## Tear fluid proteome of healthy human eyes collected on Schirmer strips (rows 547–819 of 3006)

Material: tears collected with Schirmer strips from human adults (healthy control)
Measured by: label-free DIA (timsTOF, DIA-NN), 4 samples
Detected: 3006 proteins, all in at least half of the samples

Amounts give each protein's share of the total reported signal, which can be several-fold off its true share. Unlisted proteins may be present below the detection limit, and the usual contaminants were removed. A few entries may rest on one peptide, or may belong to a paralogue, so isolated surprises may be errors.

| rank | gene | amount (ppm) |
| --- | --- | --- |
| 547 | PSMD13 | 120 |
| 548 | PTGR1 | 110 |
| 549 | VCL | 110 |
| 550 | RPLP1 | 110 |
| 551 | PPP2R1A | 110 |
| 552 | TTC3 | 110 |
| 553 | RPLP0 | 110 |
| 554 | IGHV3-73 | 110 |
| 555 | EEF1D | 110 |
| 556 | LYPLA1 | 110 |
| 557 | LSR | 110 |
| 558 | CCT4 | 110 |
| 559 | INCENP | 110 |
| 560 | RCN1 | 110 |
| 561 | PAFAH1B3 | 110 |
| 562 | CARD9 | 110 |
| 563 | PAM | 110 |
| 564 | C1QC | 110 |
| 565 | F5 | 110 |
| 566 | PTPA | 110 |
| 567 | GOT1 | 110 |
| 568 | SLC34A2 | 110 |
| 569 | SAR1B | 110 |
| 570 | TUBB4A | 110 |
| 571 | RPS10 | 110 |
| 572 | ALAD | 110 |
| 573 | PREP | 110 |
| 574 | NT5C2 | 110 |
| 575 | KRT8 | 110 |
| 576 | DDX39B | 110 |
| 577 | GPD1L | 110 |
| 578 | CCL28 | 110 |
| 579 | SF1 | 110 |
| 580 | HNRNPA2B1 | 110 |
| 581 | SERPIND1 | 110 |
| 582 | IGHV1-18 | 110 |
| 583 | GLTP | 110 |
| 584 | PDCD10 | 110 |
| 585 | EEF1B2 | 110 |
| 586 | GNPDA1 | 110 |
| 587 | DPP4 | 110 |
| 588 | RPS6KC1 | 100 |
| 589 | IGHV3-43 | 100 |
| 590 | RAD23B | 100 |
| 591 | PEA15 | 100 |
| 592 | PPP1R7 | 100 |
| 593 | RAB43 | 100 |
| 594 | RPS7 | 100 |
| 595 | NUDT5 | 100 |
| 596 | CANT1 | 100 |
| 597 | CAPZA2 | 100 |
| 598 | TUBB6 | 100 |
| 599 | TXNL1 | 100 |
| 600 | MAPK7 | 100 |
| 601 | HSPA4 | 100 |
| 602 | TPT1 | 100 |
| 603 | SIL1 | 100 |
| 604 | IGHD | 100 |
| 605 | WARS1 | 100 |
| 606 | GARS1 | 100 |
| 607 | CST5 | 100 |
| 608 | RPS2 | 100 |
| 609 | OMD | 100 |
| 610 | PPCS | 100 |
| 611 | HNRNPD | 100 |
| 612 | APCS | 100 |
| 613 | ANG | 100 |
| 614 | FDPS | 100 |
| 615 | TPD52 | 99 |
| 616 | IGHV1-69 | 99 |
| 617 | MAPK1 | 99 |
| 618 | MYH9 | 99 |
| 619 | CTSC | 99 |
| 620 | RPL18 | 98 |
| 621 | S100A2 | 98 |
| 622 | IGKV1D-13 | 98 |
| 623 | AKR7A2 | 98 |
| 624 | KYNU | 98 |
| 625 | HOPX | 98 |
| 626 | RBBP9 | 98 |
| 627 | TOM1 | 97 |
| 628 | GFPT1 | 97 |
| 629 | STARD10 | 97 |
| 630 | RPL6 | 97 |
| 631 | TMPRSS9 | 96 |
| 632 | HAS1 | 96 |
| 633 | SSH3 | 96 |
| 634 | ADGRV1 | 96 |
| 635 | RAB2A | 96 |
| 636 | ATP6V1G1 | 96 |
| 637 | SERPINA6 | 96 |
| 638 | RPS6 | 95 |
| 639 | CEACAM5 | 95 |
| 640 | LHPP | 95 |
| 641 | RPS13 | 95 |
| 642 | BPNT1 | 94 |
| 643 | SH3GLB2 | 94 |
| 644 | MX1 | 94 |
| 645 | TBCA | 94 |
| 646 | IL18 | 94 |
| 647 | CHID1 | 94 |
| 648 | CFI | 94 |
| 649 | XPNPEP1 | 94 |
| 650 | ANGPTL1 | 93 |
| 651 | MAT2B | 93 |
| 652 | MFGE8 | 93 |
| 653 | ABCC2 | 93 |
| 654 | CAPNS2 | 93 |
| 655 | CCT2 | 93 |
| 656 | GDI1 | 93 |
| 657 | SDCBP | 93 |
| 658 | MPI | 93 |
| 659 | TRIM16 | 93 |
| 660 | VWA5A | 93 |
| 661 | ST13 | 93 |
| 662 | RPS3A | 92 |
| 663 | HSP90B1 | 92 |
| 664 | MUC1 | 92 |
| 665 | PA2G4 | 92 |
| 666 | NQO1 | 92 |
| 667 | PDIA3 | 92 |
| 668 | VPS35 | 92 |
| 669 | SHMT1 | 92 |
| 670 | FAM3B | 91 |
| 671 | CHMP4B | 91 |
| 672 | RABL3 | 91 |
| 673 | STAT1 | 91 |
| 674 | RPL22 | 91 |
| 675 | PEPD | 91 |
| 676 | GLG1 | 91 |
| 677 | USP14 | 90 |
| 678 | RPL35 | 90 |
| 679 | SUMO2 | 89 |
| 680 | CCT5 | 89 |
| 681 | PYCARD | 89 |
| 682 | FAM3D | 89 |
| 683 | OLA1 | 89 |
| 684 | C9 | 89 |
| 685 | ACO1 | 89 |
| 686 | RAB15 | 88 |
| 687 | PMM2 | 88 |
| 688 | CTSH | 88 |
| 689 | PAIP1 | 88 |
| 690 | BROX | 88 |
| 691 | RPL10A | 88 |
| 692 | NQO2 | 87 |
| 693 | IGLV3-21 | 87 |
| 694 | RAB3D | 87 |
| 695 | ATP6V1B2 | 87 |
| 696 | PROM1 | 86 |
| 697 | PPP2CA | 86 |
| 698 | HEXA | 86 |
| 699 | GYG1 | 86 |
| 700 | MSN | 86 |
| 701 | TWF1 | 86 |
| 702 | IGHV2-70D | 86 |
| 703 | RPL7 | 86 |
| 704 | PPIC | 86 |
| 705 | MBD3L1 | 86 |
| 706 | C4A | 86 |
| 707 | STEAP4 | 85 |
| 708 | CDC42 | 85 |
| 709 | CRYZ | 85 |
| 710 | RPL27 | 85 |
| 711 | SPINT1 | 85 |
| 712 | ALPL | 85 |
| 713 | CD5L | 85 |
| 714 | XDH | 85 |
| 715 | RPS6KA3 | 85 |
| 716 | YWHAH | 85 |
| 717 | ANP32A | 85 |
| 718 | CALR | 84 |
| 719 | GMPR2 | 84 |
| 720 | IGLV5-45 | 84 |
| 721 | CFD | 84 |
| 722 | PSMB3 | 84 |
| 723 | CTSZ | 84 |
| 724 | S100A13 | 84 |
| 725 | RPL4 | 84 |
| 726 | HDGF | 83 |
| 727 | PTGES3 | 83 |
| 728 | PCBD1 | 83 |
| 729 | GNPTG | 83 |
| 730 | ARHGAP4 | 83 |
| 731 | RPS14 | 83 |
| 732 | RPS15A | 83 |
| 733 | RPL27A | 83 |
| 734 | RPL13 | 83 |
| 735 | MVP | 82 |
| 736 | AHCYL1 | 82 |
| 737 | UCHL3 | 82 |
| 738 | CAB39 | 82 |
| 739 | DSC2 | 82 |
| 740 | HARS1 | 82 |
| 741 | DNPEP | 81 |
| 742 | PGLYRP2 | 81 |
| 743 | ATRN | 81 |
| 744 | SELENOP | 81 |
| 745 | BTD | 81 |
| 746 | PDCD4 | 81 |
| 747 | LANCL1 | 81 |
| 748 | CD44 | 80 |
| 749 | RPL12 | 80 |
| 750 | AP1B1 | 80 |
| 751 | PLS1 | 80 |
| 752 | HSPA13 | 80 |
| 753 | BLVRA | 80 |
| 754 | PSMC1 | 80 |
| 755 | PPME1 | 80 |
| 756 | CLEC3B | 80 |
| 757 | NSFL1C | 80 |
| 758 | HLA-B | 80 |
| 759 | CRYM | 80 |
| 760 | C4BPA | 79 |
| 761 | GCNT3 | 79 |
| 762 | ITPA | 79 |
| 763 | S100A7L2 | 79 |
| 764 | MGAT1 | 79 |
| 765 | TARS1 | 79 |
| 766 | NCL | 79 |
| 767 | DBNL | 79 |
| 768 | TRIP10 | 79 |
| 769 | ENOPH1 | 79 |
| 770 | STOM | 79 |
| 771 | CYFIP1 | 78 |
| 772 | CASP6 | 78 |
| 773 | GALNT7 | 78 |
| 774 | MYO5A | 78 |
| 775 | SMS | 77 |
| 776 | NAXE | 77 |
| 777 | TUBB | 77 |
| 778 | ALDH7A1 | 77 |
| 779 | QPCT | 77 |
| 780 | CTSS | 77 |
| 781 | SERPINB9 | 77 |
| 782 | ARPC1B | 76 |
| 783 | RBP1 | 76 |
| 784 | USP37 | 76 |
| 785 | FN1 | 76 |
| 786 | CCT7 | 76 |
| 787 | GBP1 | 76 |
| 788 | MAPK3 | 75 |
| 789 | IVL | 75 |
| 790 | PHGDH | 75 |
| 791 | YAP1 | 75 |
| 792 | MTHFD1 | 75 |
| 793 | MPST | 75 |
| 794 | RPL30 | 75 |
| 795 | HNRNPK | 75 |
| 796 | KPNB1 | 75 |
| 797 | F11R | 75 |
| 798 | SNX2 | 75 |
| 799 | ATP6V1E1 | 74 |
| 800 | BOLA2 | 74 |
| 801 | IGHV3-38-3 | 74 |
| 802 | JUP | 74 |
| 803 | TFG | 74 |
| 804 | APOA2 | 74 |
| 805 | RPL31 | 74 |
| 806 | IGLV7-43 | 73 |
| 807 | ARPC1A | 73 |
| 808 | RPS11 | 73 |
| 809 | COCH | 73 |
| 810 | CTBS | 73 |
| 811 | RAI14 | 73 |
| 812 | TNRC18 | 73 |
| 813 | DCXR | 73 |
| 814 | FOLH1 | 72 |
| 815 | HNRNPC | 72 |
| 816 | SAA4 | 72 |
| 817 | HYOU1 | 72 |
| 818 | SERPINA4 | 72 |
| 819 | FAM200C | 72 |